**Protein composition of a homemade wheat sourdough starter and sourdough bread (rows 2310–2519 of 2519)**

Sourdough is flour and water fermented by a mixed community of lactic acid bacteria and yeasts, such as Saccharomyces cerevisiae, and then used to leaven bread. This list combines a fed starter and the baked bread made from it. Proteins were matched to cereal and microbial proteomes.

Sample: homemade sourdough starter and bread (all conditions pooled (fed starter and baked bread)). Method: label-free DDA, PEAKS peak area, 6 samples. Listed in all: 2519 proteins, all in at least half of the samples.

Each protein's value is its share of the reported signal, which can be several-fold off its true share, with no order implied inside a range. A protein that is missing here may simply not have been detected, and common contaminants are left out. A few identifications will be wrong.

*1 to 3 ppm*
Symbol	Protein id	Description	Organism
A0A3B6AXN4	A0A3B6AXN4	SPARK domain-containing protein	Triticum aestivum
A0A8I6X7G9	A0A8I6X7G9	Cysteine synthase	Hordeum vulgare
AO440_001591	A0A0W0EC09	Homoisocitrate dehydrogenase mitochondrial	Candida glabrata
AO440_005150	A0A0W0EGC5	Phosphoglycerate kinase	Candida glabrata
ARF1	P11076	ADP-ribosylation factor 1	Saccharomyces cerevisiae
CAMPLR22A2D_LOCUS3053	A0A2X0SQF2	DUF4149 domain-containing protein	Triticum aestivum
CAMPLR22A2D_LOCUS4232	A0A1D6RNT0	Uncharacterized protein	Triticum aestivum
CFC21_006618	A0A3B5YXD3	Cytochrome b5 heme-binding domain-containing protein	Triticum aestivum
CFC21_006946	A0A3B5YYQ3	Uncharacterized protein	Triticum aestivum
CFC21_008546	A0A3B5Z2Q8	Uncharacterized protein	Triticum aestivum
CFC21_011936	A0A3B5ZWC5	leucine--tRNA ligase	Triticum aestivum
CFC21_012053	A0A3B5ZV35	Uncharacterized protein	Triticum aestivum
CFC21_017232	A0A3B6AZ70	Clp R domain-containing protein	Triticum aestivum
CFC21_017332	A0A3B6AZK3	Bifunctional inhibitor/plant lipid transfer protein/seed storage helical domain-containing protein	Triticum aestivum
CFC21_019287	A0A3B6B6I4	Uncharacterized protein	Triticum aestivum
CFC21_021018	A0A3B6BY18	Eukaryotic translation initiation factor 3 subunit M	Triticum aestivum
CFC21_022432	A0A3B6C2D5	AP-4 complex subunit mu-1	Triticum aestivum
CFC21_023593	A0A3B6C8Z4	Isocitrate lyase	Triticum aestivum
CFC21_035140	A0A3B6EFK5	Uncharacterized protein	Triticum aestivum
CFC21_037299	A0A3B6ENP5	Thioredoxin domain-containing protein	Triticum aestivum
CFC21_040143	A0A341S8A4	NAD(P)H dehydrogenase subunit H	Triticum aestivum
CFC21_041173	A0A077S0B4	Gamma carbonic anhydrase 1 mitochondrial	Triticum aestivum
CFC21_046612	A0A3B6GQ54	Heme-binding protein 2	Triticum aestivum
CFC21_051847	A0A3B6HTQ7	Uncharacterized protein	Triticum aestivum
CFC21_052834	A0A3B6HYJ8	Methylthioribose-1-phosphate isomerase	Triticum aestivum
CFC21_057019	A0A3B6IR05	Methylthioribose-1-phosphate isomerase	Triticum aestivum
CFC21_060148	A0A3B6JDJ0	RRM domain-containing protein	Triticum aestivum
CFC21_060774	A0A3B6JH22	Semialdehyde dehydrogenase NAD-binding domain-containing protein	Triticum aestivum
CFC21_066098	A0A3B6KJD3	Uncharacterized protein	Triticum aestivum
CFC21_077936	A0A3B6MU27	Protein transport protein SEC23	Triticum aestivum
CFC21_082735	A0A3B6NNB1	MPN domain-containing protein	Triticum aestivum
CFC21_086488	A0A3B6PHK5	Histone H4	Triticum aestivum
CFC21_087266	A0A3B6PK17	NAC domain-containing protein	Triticum aestivum
CFC21_090879	A0A3B6Q8Z9	Aspartate aminotransferase	Triticum aestivum
CFC21_091779	A0A3B6TNV7	Leucine-rich repeat-containing N-terminal plant-type domain-containing protein	Triticum aestivum
CFC21_092553	A0A3B6QGW3	60S ribosomal protein L6	Triticum aestivum
CFC21_096992	A0A3B6RE24	Pyruvate dehydrogenase E1 component subunit alpha	Triticum aestivum
CYS3	A0A9P6WC44	Cystathionine gamma-lyase cys3	Maudiozyma exigua
hina	Q5URW5	Hordoindoline-A	Hordeum vulgare
IDH1	P28834	Isocitrate dehydrogenase [NAD] subunit 1, mitochondrial	Saccharomyces cerevisiae
KAR2	A0A9P6WDM9	Endoplasmic reticulum chaperone BiP	Maudiozyma exigua
LAP3	Q01532	Cysteine proteinase 1, mitochondrial	Saccharomyces cerevisiae
LOC123040814	A0A3B5XWZ1	Uncharacterized protein	Triticum aestivum
LOC123068952	A0A3B6FIX9	glutamine--tRNA ligase	Triticum aestivum
LOC123070760	A0A3B5Y7F3	Eukaryotic translation initiation factor 5B	Triticum aestivum
LOC123085358	A0A3B6HPM4	mRNA cap-binding protein	Triticum aestivum
LOC123103695	A0A3B6KGS2	H15 domain-containing protein	Triticum aestivum
LOC123105841	A0A3B6JPG5	ATP phosphoribosyltransferase	Triticum aestivum
LOC123122702	A0A3B6MXQ8	MBD domain-containing protein	Triticum aestivum
LOC123128247	A0A3B6NTV2	Uncharacterized protein	Triticum aestivum
LOC123180672	A0A3B5Y5H0	Uncharacterized protein	Triticum aestivum
LOC123181438	A0A3B5ZU79	Histone H2A/H2B/H3 domain-containing protein	Triticum aestivum
LOC123398741	M0UG52	Protein transport protein SEC23	Hordeum vulgare
LOC123399768	F2EJ11	fructokinase	Hordeum vulgare
LOC123400028	F2DUF1	Predicted protein	Hordeum vulgare
LOC123401364	A0A8I6YGE6	UTP--glucose-1-phosphate uridylyltransferase	Hordeum vulgare
LOC123401669	A0A8I6YDS2	Pyruvate dehydrogenase E1 component subunit alpha	Hordeum vulgare
LOC123404134	A0A8I6Y4X2	Enhancer of mRNA-decapping protein 4 WD40 repeat region domain-containing protein	Hordeum vulgare
LOC123406211	M0WQ79	glycerophosphodiester phosphodiesterase	Hordeum vulgare
LOC123407749	A0A8I6Z0R8	Peptidase S9 prolyl oligopeptidase catalytic domain-containing protein	Hordeum vulgare
LOC123425265	A0A8I6WHM6	AP-4 complex subunit mu-1	Hordeum vulgare
LOC123426237	A0A8I7B5W4	MD-2-related lipid-recognition domain-containing protein	Hordeum vulgare
LOC123428348	F2CS51	Pyruvate kinase	Hordeum vulgare
LOC123430174	A0A8I6WFG3	acetyl-CoA C-acyltransferase	Hordeum vulgare
LOC123442359	A0A8I6WMA2	Uncharacterized protein	Hordeum vulgare
LOC123442597	F2CSG7	Non-specific lipid-transfer protein	Hordeum vulgare
LOC123442777	F2D8H2	Cysteine synthase	Hordeum vulgare
LOC123444010	F2CT57	Predicted protein	Hordeum vulgare
LOC123445587	A0A8I6X7M2	RING-type domain-containing protein	Hordeum vulgare
LOC123446778	F2E9D5	Predicted protein	Hordeum vulgare
LOC123448966	A0A8I6Y1V9	GST N-terminal domain-containing protein	Hordeum vulgare
LOC123449115	A0A8I6X374	Imidazole glycerol phosphate synthase hisHF	Hordeum vulgare
LOC123449291	F2CTJ0	Tubulin alpha chain	Hordeum vulgare
LOC123452037	F2E0B5	Predicted protein	Hordeum vulgare
LOC123452427	A0A287SGH9	Eukaryotic translation initiation factor 3 subunit C	Hordeum vulgare
LOC123452561	M0YEA2	Ferredoxin--NADP reductase chloroplastic	Hordeum vulgare
LOC123452914	A0A8I6YEN8	L-ascorbate peroxidase	Hordeum vulgare
LSP1	Q12230	Sphingolipid long chain base-responsive protein LSP1	Saccharomyces cerevisiae
PAB1_1	A0A9P6W6W3	Polyadenylate-binding protein	Maudiozyma exigua
PDI1	P17967	Protein disulfide-isomerase	Saccharomyces cerevisiae
rpoB	A0A0R1YQS2	DNA-directed RNA polymerase subunit beta	Amylolactobacillus amylophilus
RPP1A	P05318	Large ribosomal subunit protein P1A	Saccharomyces cerevisiae
RPP2B	P02400	Large ribosomal subunit protein P2B	Saccharomyces cerevisiae
TDEL0B05830	G8ZQ18	Citrate synthase	Torulaspora delbrueckii
TDEL0D05780	G8ZU68	Alpha-1 4 glucan phosphorylase	Torulaspora delbrueckii
TDEL0G02180	G8ZYW0	Isopropylmalate dehydrogenase-like domain-containing protein	Torulaspora delbrueckii
TUF1	P02992	Elongation factor Tu, mitochondrial	Saccharomyces cerevisiae
WICANDRAFT_61068	A0A1E3PDS6	MGS-like domain-containing protein	Wickerhamomyces anomalus

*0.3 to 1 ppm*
Gene	Accession	Protein name	Organism
A0A3B5Y345	A0A3B5Y345	Aminotransferase class I/classII domain-containing protein	Triticum aestivum
A0A3B6EFE3	A0A3B6EFE3	Uncharacterized protein	Triticum aestivum
A0A3B6LV67	A0A3B6LV67	Vacuolar protein sorting-associated protein 35	Triticum aestivum
A0A3B6LX53	A0A3B6LX53	Calreticulin	Triticum aestivum
A0A3B6NQQ3	A0A3B6NQQ3	Metal-dependent protein hydrolase	Triticum aestivum
A0A3B6RMW1	A0A3B6RMW1	RING-type domain-containing protein	Triticum aestivum
AO440_002367	A0A0W0DRW0	GTP-binding nuclear protein	Candida glabrata
ATP16	Q12165	ATP synthase subunit delta, mitochondrial	Saccharomyces cerevisiae
CAMPLR22A2D_LOCUS1484	A0A1D5V0H4	4-alpha-glucanotransferase	Triticum aestivum
CFC21_006297	A0A077RYK9	Uncharacterized protein	Triticum aestivum
CFC21_008508	A0A3B5Z2M3	Uncharacterized protein	Triticum aestivum
CFC21_010350	A0A3B5ZP46	Isovaleryl-CoA dehydrogenase mitochondrial	Triticum aestivum
CFC21_010988	A0A3B5ZR93	Uncharacterized protein	Triticum aestivum
CFC21_015523	A0A3B6ASQ9	Xylose isomerase	Triticum aestivum
CFC21_020975	A0A3B6BXQ0	Arginase	Triticum aestivum
CFC21_024572	A0A3B6CA46	Uncharacterized protein	Triticum aestivum
CFC21_026175	A0A3B6CFE8	Glycosyltransferase 2-like domain-containing protein	Triticum aestivum
CFC21_034400	A0A3B6EFU3	SHSP domain-containing protein	Triticum aestivum
CFC21_037592	A0A3B6ENR3	Acyl-[acyl-carrier-protein] desaturase	Triticum aestivum
CFC21_048028	A0A3B6GW23	Malic enzyme	Triticum aestivum
CFC21_050411	A0A3B6H6E0	RING-type domain-containing protein	Triticum aestivum
CFC21_051112	A0A3B6HR27	BTB domain-containing protein	Triticum aestivum
CFC21_051527	W5EH10	Ribosomal protein eL8/eL30/eS12/Gadd45 domain-containing protein	Triticum aestivum
CFC21_052741	A0A3B6HU88	EGF-like calcium-binding domain-containing protein	Triticum aestivum
CFC21_053482	A0A3B6I0V6	4-hydroxy-7-methoxy-3-oxo-3,4-dihydro-2H-1,4-benzoxazin-2-yl glucosidebeta-D-glucosidase	Triticum aestivum
CFC21_055294	A0A1D6SCP9	Sucrose synthase	Triticum aestivum
CFC21_058284	A0A3B6IT48	Uncharacterized protein	Triticum aestivum
CFC21_061524	A0A3B6JJQ0	UDP-arabinopyranose mutase	Triticum aestivum
CFC21_065531	A0A3B6KHB4	GrpE protein homolog	Triticum aestivum
CFC21_074451	A0A3B6LWD5	rRNA N-glycosylase	Triticum aestivum
CFC21_079483	A0A3B6MZ67	Uncharacterized protein	Triticum aestivum
CFC21_079724	A0A3B6N005	TATA-binding protein interacting (TIP20) domain-containing protein	Triticum aestivum
CFC21_081339	A0A3B6NIK2	FG-GAP repeat-containing protein	Triticum aestivum
CFC21_081957	A0A3B6NKC9	GST C-terminal domain-containing protein	Triticum aestivum
CFC21_082870	A0A3B6NP26	Clp R domain-containing protein	Triticum aestivum
CFC21_083583	A0A3B6NRC2	lactoylglutathione lyase	Triticum aestivum
CFC21_084779	A0A3B6NVM6	Uncharacterized protein	Triticum aestivum
CFC21_085252	A0A3B6NX38	Glutathione reductase	Triticum aestivum
CFC21_093569	A0A3B6QJV6	Endoglucanase	Triticum aestivum
CFC21_093833	A0A3B6QIC3	Aminoacyl-transfer RNA synthetases class-II family profile domain-containing protein	Triticum aestivum
CFC21_096416	A0A3B6RAP5	Enoyl reductase (ER) domain-containing protein	Triticum aestivum
CFC21_098780	A0A3B6RMI0	3-hydroxyisobutyryl-CoA hydrolase	Triticum aestivum
CFC21_099518	A0A3B6RPJ5	Fe2OG dioxygenase domain-containing protein	Triticum aestivum
CFC21_100256	A0A3B6RMY3	Lysosomal Pro-X carboxypeptidase	Triticum aestivum
CFC21_108262	A0A3B6TMC9	SHSP domain-containing protein	Triticum aestivum
CYS4	P32582	Cystathionine beta-synthase	Saccharomyces cerevisiae
DED1	A0A9P6WDF8	RNA helicase	Maudiozyma exigua
EGD1	Q02642	Nascent polypeptide-associated complex subunit beta-1	Saccharomyces cerevisiae
FD40_GL001455	A0A0R1YH54	Probable phosphoketolase	Amylolactobacillus amylophilus
ftsZ	F9UQC3	Cell division protein FtsZ	Lactiplantibacillus plantarum
gap	G2KVF1	Glyceraldehyde-3-phosphate dehydrogenase	Fructilactobacillus sanfranciscensis
groEL	A0A0R1PHI2	Chaperonin GroEL	Companilactobacillus paralimentarius
IPP1	A0A9P6WCR4	Inorganic pyrophosphatase	Maudiozyma exigua
LOC123056975	A0A3B5Y1Z9	CRAL-TRIO domain-containing protein	Triticum aestivum
LOC123062527	A0A3B6EQ44	Uncharacterized protein	Triticum aestivum
LOC123062528	A0A3B6EQ48	Coatomer subunit zeta	Triticum aestivum
LOC123065305	A0A3B5Y533	Vesicle transport v-SNARE N-terminal domain-containing protein	Triticum aestivum
LOC123071878	A0A3B6FXW3	RING-type domain-containing protein	Triticum aestivum
LOC123080149	A0A3B6H0E4	PspA/IM30 family protein	Triticum aestivum
LOC123110132	A0A3B6LFH8	Uncharacterized protein	Triticum aestivum
LOC123121081	A0A3B5YVU0	UDP-glucose:glycoprotein glucosyltransferase	Triticum aestivum
LOC123127443	A0A3B6NQL9	phosphoenolpyruvate carboxylase	Triticum aestivum
LOC123128159	A0A3B6NSR2	Heat shock 70 kDa protein 17	Triticum aestivum
LOC123146327	A0A3B5Z5F1	Eukaryotic translation initiation factor 3 subunit D	Triticum aestivum
LOC123181362	A0A3B5Y6J8	Cytochrome P450	Triticum aestivum
LOC123395221	A0A8I6YPB9	Importin N-terminal domain-containing protein	Hordeum vulgare
LOC123396644	A0A287RYX5	alpha-L-fucosidase	Hordeum vulgare
LOC123398825	A0A8I7B8P4	Beta-galactosidase	Hordeum vulgare
LOC123399764	F2E8F6	Ribulose-phosphate 3-epimerase	Hordeum vulgare
LOC123400199	A0A8I6XS65	Malate dehydrogenase	Hordeum vulgare
LOC123400954	A0A8I6Z2Q4	Metal-dependent protein hydrolase	Hordeum vulgare
LOC123401301	A0A8I6YNY2	Glutathione reductase	Hordeum vulgare
LOC123404084	A0A8I6YGK8	GST C-terminal domain-containing protein	Hordeum vulgare
LOC123405553	F2CRI6	26S proteasome regulatory subunit RPN7	Hordeum vulgare
LOC123405954	A0A8I7BCF9	SHSP domain-containing protein	Hordeum vulgare
LOC123405978	F2CWF3	Probable voltage-gated potassium channel subunit beta	Hordeum vulgare
LOC123406277	A0A8I6YUT6	Altered inheritance of mitochondria protein 32	Hordeum vulgare
LOC123407303	A0A8I6Z0P5	Lysosomal Pro-X carboxypeptidase	Hordeum vulgare
LOC123412026	A0A8I6YB06	Coatomer subunit beta'	Hordeum vulgare
LOC123412722	A0A8I6YLH5	Damage-control phosphatase ARMT1-like metal-binding domain-containing protein	Hordeum vulgare
LOC123425732	A0A8I6WC09	MI domain-containing protein	Hordeum vulgare
LOC123425875	A0A8I6WTJ0	Thioredoxin domain-containing protein	Hordeum vulgare
LOC123427523	A0A8I6WRK8	Uncharacterized protein	Hordeum vulgare
LOC123427996	A0A8I6X0W8	Uncharacterized protein	Hordeum vulgare
LOC123441677	F2DA15	Predicted protein	Hordeum vulgare
LOC123442785	A0A8I6WKB0	Uncharacterized protein	Hordeum vulgare
LOC123442913	F2DJN3	Predicted protein	Hordeum vulgare
LOC123442914	A0A8I6XKF9	Malic enzyme	Hordeum vulgare
LOC123442972	A0A8I7B4Y6	Cell wall hydroxyproline-rich glycoprotein	Hordeum vulgare
LOC123444205	A0A8I6WSV9	VIP1 protein	Hordeum vulgare
LOC123445608	A0A8I6XV79	Ubiquitin-fold modifier 1	Hordeum vulgare
LOC123447103	F2EDM7	Predicted protein	Hordeum vulgare
LOC123448685	F2DLR6	Predicted protein	Hordeum vulgare
LOC123449187	F2CQ90	Predicted protein	Hordeum vulgare
LOC123451957	F2DVI5	aspartate--tRNA ligase	Hordeum vulgare
LOC123452368	F2DT12	Signal recognition particle subunit SRP68	Hordeum vulgare
LYS1	P38998	Saccharopine dehydrogenase [NAD(+), L-lysine-forming]	Saccharomyces cerevisiae
PFK1	P16861	ATP-dependent 6-phosphofructokinase subunit alpha	Saccharomyces cerevisiae
pgi	A0A0R1PKX4	Glucose-6-phosphate isomerase	Companilactobacillus paralimentarius
pyrG	A0A0R1PB22	CTP synthase	Companilactobacillus paralimentarius
Q9LKJ3	Q9LKJ3	Alpha-glucan phosphorylase, H isozyme	Triticum aestivum
rplU	Q88WN5	Large ribosomal subunit protein bL21	Lactiplantibacillus plantarum
TDEL0C00320	G8ZQX9	Phosphomannomutase	Torulaspora delbrueckii
TDEL0E00620	G8ZUL1	Large ribosomal subunit protein uL15/eL18 domain-containing protein	Torulaspora delbrueckii
TDH3_2	A0A9P7B6D3	Glyceraldehyde-3-phosphate dehydrogenase	Maudiozyma exigua
WICANDRAFT_25185	A0A1E3PBD1	Glyceraldehyde-3-phosphate dehydrogenase	Wickerhamomyces anomalus
WICANDRAFT_63257	A0A1E3P0G0	Succinate dehydrogenase [ubiquinone] flavoprotein subunit mitochondrial	Wickerhamomyces anomalus
WICANDRAFT_68886	A0A1E3P4H9	Citrate synthase	Wickerhamomyces anomalus
YGP1	P38616	Protein YGP1	Saccharomyces cerevisiae

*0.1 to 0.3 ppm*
Symbol	Accession	Protein	Matched species
CFC21_006196	A0A3B5YW04	Uncharacterized protein	Triticum aestivum
CFC21_006333	A0A3B6KEG3	Uncharacterized protein	Triticum aestivum
CFC21_006449	A0A1D5SRA5	Coatomer subunit gamma	Triticum aestivum
CFC21_019729	A0A3B6B780	Uncharacterized protein	Triticum aestivum
CFC21_048653	W5HPH0	Sm-like protein LSM2	Triticum aestivum
CFC21_067885	A0A3B6KQ32	F-box domain-containing protein	Triticum aestivum
CFC21_074556	A0A1D5ZW25	Ras-related protein Rab11C	Triticum aestivum
CFC21_095588	A0A1D6D2F0	T-complex protein 1 subunit alpha	Triticum aestivum
GND2	P53319	6-phosphogluconate dehydrogenase, decarboxylating 2	Saccharomyces cerevisiae
LOC123428721	M0W8Z3	Uncharacterized protein	Hordeum vulgare
LOC123431407	A0A8I6WCB5	Coatomer subunit gamma	Hordeum vulgare
LOC123450647	A0A8I6W8C2	Eukaryotic translation initiation factor 3 subunit D	Hordeum vulgare
LOC123453090	F2E1V6	Predicted protein	Hordeum vulgare